**PE 20:4_16:1**

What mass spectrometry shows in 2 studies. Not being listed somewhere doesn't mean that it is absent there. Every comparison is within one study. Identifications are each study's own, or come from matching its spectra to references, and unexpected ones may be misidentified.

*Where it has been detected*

- U2OS cells (Homo sapiens) | 1 study
- mPDAC1 cells (Mus musculus) | 1 study
- pancreatic cancer cells (Mus musculus) | 1 study

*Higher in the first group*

- KrasG12D; Trp53-null mouse pancreatic ductal adenocarcinoma cells (mPDAC1) cultured in RPMI-1640 | lipid-depleted vs lipid-replete serum, in RPMI | 4.6x (n=3)
- KrasG12D; Trp53-null mouse pancreatic ductal adenocarcinoma cells (mPDAC1) cultured in TIFM | lipid-depleted vs lipid-replete serum, in TIFM | 4.6x (n=3)
- KrasG12D; Trp53-null mouse pancreatic ductal adenocarcinoma cells (mPDAC1) cultured in TIFM supplemented with 1.149 mM arginine | lipid-depleted vs lipid-replete serum, in TIFM + arginine | 3x (n=3)

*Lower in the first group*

- mouse pancreatic ductal adenocarcinoma mPDAC1 cells cultured in RPMI | alpha-eleostearic acid (50 uM, 24 h) vs vehicle, in RPMI | 1.6x (n=3)
- human U2OS osteosarcoma cells expressing Dmr-PERK | dimerizer (24 h) vs untreated | 2x (n=3)